otnI (2-oxo-tetronate isomerase) in Escherichia coli

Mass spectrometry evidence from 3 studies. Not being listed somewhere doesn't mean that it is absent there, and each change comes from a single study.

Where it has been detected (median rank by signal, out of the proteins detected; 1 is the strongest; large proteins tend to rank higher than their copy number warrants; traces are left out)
- cultured cells  rank 1500 of 2500 (1 study)
- biofilm  rank 1600 of 2300 (1 study)

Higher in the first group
- human serum vs RPMI medium, 2 h, in Escherichia coli clinical strain MS14384 cells: 4.4x (n=6)